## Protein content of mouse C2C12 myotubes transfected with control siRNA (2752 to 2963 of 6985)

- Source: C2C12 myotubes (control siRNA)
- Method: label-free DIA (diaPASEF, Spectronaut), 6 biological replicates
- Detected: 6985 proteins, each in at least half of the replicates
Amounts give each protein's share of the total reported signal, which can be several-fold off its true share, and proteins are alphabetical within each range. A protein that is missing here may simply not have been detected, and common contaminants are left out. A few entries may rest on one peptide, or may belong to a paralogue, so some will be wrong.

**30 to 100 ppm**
symbol	name
Acad11	Acyl-CoA dehydrogenase family member 11
Adam17	Disintegrin and metalloproteinase domain-containing protein 17
Adk	Adenosine kinase
Adpgk	ADP-dependent glucokinase
Adrm1	Proteasomal ubiquitin receptor ADRM1
Ago1	Protein argonaute-1
Ahdc1	Transcription factor Gibbin
Aif1l	Allograft inflammatory factor 1-like
Anapc1	Anaphase-promoting complex subunit 1
Ank1	Ankyrin-1
Ano6	Anoctamin-6
Apip	Methylthioribulose-1-phosphate dehydratase
Ascc3	Activating signal cointegrator 1 complex subunit 3
Asl	Argininosuccinate lyase
Asns	Asparagine synthetase [glutamine-hydrolyzing]
Atad2b	ATPase family, AAA domain-containing 2B
Atg9a	Autophagy-related protein 9A
Atpaf1	ATP synthase mitochondrial F1 complex assembly factor 1
Bcl7b	B-cell CLL/lymphoma 7 protein family member B
Birc6	Dual E2 ubiquitin-conjugating enzyme/E3 ubiquitin-protein ligase BIRC6
Bloc1s1	Biogenesis of lysosome-related organelles complex 1 subunit 1
Brk1	Protein BRICK1
Camlg	Guided entry of tail-anchored proteins factor CAMLG
Cav3	Caveolin-3
Cbr1	Carbonyl reductase [NADPH] 1
Ccdc127	Coiled-coil domain-containing protein 127
Cd55	Complement decay-accelerating factor, GPI-anchored
Cdc42bpa	Serine/threonine-protein kinase MRCK alpha
Cdnf	Cerebral dopamine neurotrophic factor
Cep170	Centrosomal protein of 170 kDa
Cers6	Ceramide synthase 6
Chchd5	Coiled-coil-helix-coiled-coil-helix domain-containing protein 5
Chtop	Chromatin target of PRMT1 protein
Ciapin1	Anamorsin
Clcc1	Chloride channel CLIC-like protein 1
Clcn6	H(+)/Cl(-) exchange transporter 6
Clic5	Chloride intracellular channel protein 5
Clip1	CAP-Gly domain-containing linker protein 1
Cln5	Bis(monoacylglycero)phosphate synthase CLN5
Cnpy3	Protein canopy homolog 3
Coa6	Cytochrome c oxidase assembly factor 6 homolog
Colec12	Collectin-12
Cotl1	Coactosin-like protein
Cpt1a	Carnitine O-palmitoyltransferase 1, liver isoform
Creb1	Cyclic AMP-responsive element-binding protein 1
Creld1	Protein disulfide isomerase Creld1
Crk	Adapter molecule crk
Cstf3	Cleavage stimulation factor subunit 3
Ddah1	N(G),N(G)-dimethylarginine dimethylaminohydrolase 1
Dhrs7b	Dehydrogenase/reductase SDR family member 7B
Dhrsx	Polyprenol dehydrogenase
Dnajb2	DnaJ homolog subfamily B member 2
Dnajc2	DnaJ homolog subfamily C member 2
Dr1	Protein Dr1
Dtymk	Thymidylate kinase
Edc3	Enhancer of mRNA-decapping protein 3
Eif1ax	Eukaryotic translation initiation factor 1A, X-chromosomal
Enpp1	Ectonucleotide pyrophosphatase/phosphodiesterase family member 1
Erbb3	Receptor tyrosine-protein kinase erbB-3
Ergic3	Endoplasmic reticulum-Golgi intermediate compartment protein 3
Exoc3	Exocyst complex component 3
Exosc5	Exosome complex component RRP46
Fads2	Acyl-CoA 6-desaturase
Fkbp5	Peptidyl-prolyl cis-trans isomerase FKBP5
G6pc3	Glucose-6-phosphatase 3
Gart	Trifunctional purine biosynthetic protein adenosine-3
Glt8d1	Glycosyltransferase 8 domain-containing protein 1
Gmps	GMP synthase [glutamine-hydrolyzing]
Gng2	Guanine nucleotide-binding protein G(I)/G(S)/G(O) subunit gamma-2
H2-T24	Histocompatibility 2, T region locus 24
Hdac1	Histone deacetylase 1
Hectd1	E3 ubiquitin-protein ligase HECTD1
Hgsnat	Heparan-alpha-glucosaminide N-acetyltransferase
Htatsf1	17S U2 SnRNP complex component HTATSF1
Ilvbl	2-hydroxyacyl-CoA lyase 2
Ints9	Integrator complex subunit 9
Itm2c	Integral membrane protein 2C
Iws1	Protein IWS1 homolog
Junb	Transcription factor JunB
L2hgdh	L-2-hydroxyglutarate dehydrogenase, mitochondrial
Lamb2	Laminin subunit beta-2
Ldhb	L-lactate dehydrogenase B chain
Ldlr	Low-density lipoprotein receptor
Lias	Lipoyl synthase, mitochondrial
Lmod2	Leiomodin-2
Lrrc1	Leucine-rich repeat-containing protein 1
Lrrc57	Leucine-rich repeat-containing protein 57
Ltbp1	Latent-transforming growth factor beta-binding protein 1
Luc7l3	Luc7-like protein 3
Lyrm4	LYR motif-containing protein 4
Maged1	Melanoma-associated antigen D1
Man2a1	Alpha-mannosidase 2
Man2b1	Lysosomal alpha-mannosidase
Mansc1	MANSC domain-containing protein 1
Mbd3	Methyl-CpG-binding domain protein 3
Mcrip1	Mapk-regulated corepressor-interacting protein 1
Mepce	7SK snRNA methylphosphate capping enzyme
Mrpl44	Large ribosomal subunit protein mL44
Mrpl49	Large ribosomal subunit protein mL49
Mrpl54	Large ribosomal subunit protein mL54
Mrps10	Small ribosomal subunit protein uS10m
Mrps12	Small ribosomal subunit protein uS12m
Mrps14	Small ribosomal subunit protein uS14m
Mrps2	Small ribosomal subunit protein uS2m
Mrps21	Small ribosomal subunit protein bS21m
Mrps26	Small ribosomal subunit protein mS26
Mrps36	28S ribosomal protein S36, mitochondrial
Mrps6	Small ribosomal subunit protein bS6m
Mtor	Serine/threonine-protein kinase mTOR
Mtpap	Poly(A) RNA polymerase, mitochondrial
Mtrex	Exosome RNA helicase MTR4
Mvd	Diphosphomevalonate decarboxylase
Mxra8	Matrix remodeling-associated protein 8
Myo1e	Unconventional myosin-Ie
Naa30	N-alpha-acetyltransferase 30
Naa35	N-alpha-acetyltransferase 35, NatC auxiliary subunit
Naa50	N-alpha-acetyltransferase 50
Nckap1	Nck-associated protein 1
Nemp1	Nuclear envelope integral membrane protein 1
Nhlrc2	NHL repeat-containing protein 2
Nmt2	Glycylpeptide N-tetradecanoyltransferase 2
Nol9	Polynucleotide 5'-hydroxyl-kinase NOL9
Nudcd2	NudC domain-containing protein 2
Nudcd3	NudC domain-containing protein 3
Nup62	Nuclear pore glycoprotein p62
Nup88	Nuclear pore complex protein Nup88
Nutf2	Nuclear transport factor 2
Ogt	UDP-N-acetylglucosamine--peptide N-acetylglucosaminyltransferase 110 kDa subunit
Otud6b	Deubiquitinase OTUD6B
Padi2	Protein-arginine deiminase type-2
Pak2	Serine/threonine-protein kinase PAK 2
Pdgfrb	Platelet-derived growth factor receptor beta
Pdlim5	PDZ and LIM domain protein 5
Pfkp	ATP-dependent 6-phosphofructokinase, platelet type
Pgp	Glycerol-3-phosphate phosphatase
Pkn1	Serine/threonine-protein kinase N1
Plaat3	Phospholipase A and acyltransferase 3
Plcb3	1-phosphatidylinositol 4,5-bisphosphate phosphodiesterase beta-3
Pnkp	Bifunctional polynucleotide phosphatase/kinase
Polr1e	DNA-directed RNA polymerase I subunit RPA49
Polr2a	DNA-directed RNA polymerase II subunit RPB1
Polr2h	DNA-directed RNA polymerases I, II, and III subunit RPABC3
Popdc1	Popeye domain-containing protein 1
Ppp2r5c	Serine/threonine-protein phosphatase 2A 56 kDa regulatory subunit gamma isoform
Ppp4r3a	Serine/threonine-protein phosphatase 4 regulatory subunit 3A
Pqbp1	Polyglutamine-binding protein 1
Prkar2b	cAMP-dependent protein kinase type II-beta regulatory subunit
Prkca	Protein kinase C
Ptpn11	Tyrosine-protein phosphatase non-receptor type 11
Ptrh1	Probable peptidyl-tRNA hydrolase
Pxdn	Peroxidasin homolog
Pym1	Partner of Y14 and mago
Rab23	Ras-related protein Rab-23
Rab31	Ras-related protein Rab-31
Rab8a	Ras-related protein Rab-8A
Rai14	Ankycorbin
Ranbp10	Ran-binding protein 10
Rcc2	Protein RCC2
Rwdd1	RWD domain-containing protein 1
Sacs	Sacsin
Sars2	Serine--tRNA ligase, mitochondrial
Sh3bgrl	Adapter Sh3bgrl
Sh3bp5	SH3 domain-binding protein 5
Sh3pxd2a	SH3 and PX domain-containing protein 2A
Sigmar1	Sigma non-opioid intracellular receptor 1
Slc20a2	Sodium-dependent phosphate transporter 2
Slc23a2	Solute carrier family 23 member 2
Slc39a7	Zinc transporter SLC39A7
Smad2	Mothers against decapentaplegic homolog 2
Smc3	Structural maintenance of chromosomes protein 3
Smim20	Small integral membrane protein 20
Smpd1	Sphingomyelin phosphodiesterase
Son	Protein SON
Sppl2a	Signal peptide peptidase-like 2A
Srd5a3	Polyprenal reductase
Srrm1	Serine/arginine repetitive matrix protein 1
Stat3	Signal transducer and activator of transcription 3
Stim2	Stromal interaction molecule 2
Strn	Striatin
Sumf2	Inactive C-alpha-formylglycine-generating enzyme 2
Tex10	Testis-expressed protein 10
Tm9sf1	Transmembrane 9 superfamily member 1
Tmem115	Transmembrane protein 115
Tmem123	Porimin
Tmem177	Transmembrane protein 177
Tmem245	Transmembrane protein 245
Tmem59	Transmembrane protein 59
Tmem62	Transmembrane protein 62
Tmem63b	Mechanosensitive cation channel TMEM63B
Tom1l2	TOM1-like protein 2
Top3b	DNA topoisomerase 3-beta-1
Trmt1	tRNA (guanine(26)-N(2))-dimethyltransferase
Trmt10c	tRNA methyltransferase 10 homolog C
Trmt11	tRNA (guanine(10)-N2)-methyltransferase homolog
Tsen34	tRNA-splicing endonuclease subunit Sen34
Tspan9	Tetraspanin-9
Ttc19	Tetratricopeptide repeat protein 19, mitochondrial
Uchl3	Ubiquitin carboxyl-terminal hydrolase isozyme L3
Uggt2	UDP-glucose glycoprotein glucosyltransferase 2
Urod	Uroporphyrinogen decarboxylase
Vbp1	Prefoldin subunit 3
Vma22	Vacuolar ATPase assembly protein VMA22
Vps13c	Intermembrane lipid transfer protein VPS13C
Vps26b	Vacuolar protein sorting-associated protein 26B
Washc2	WASH complex subunit 2
Wdr43	WD repeat-containing protein 43
Wnk1	Serine/threonine-protein kinase WNK1
Wrnip1	ATPase WRNIP1
Xab2	Pre-mRNA-splicing factor SYF1
Xpnpep3	Xaa-Pro aminopeptidase 3
Xrcc5	X-ray repair cross-complementing protein 5
Yipf3	Protein YIPF3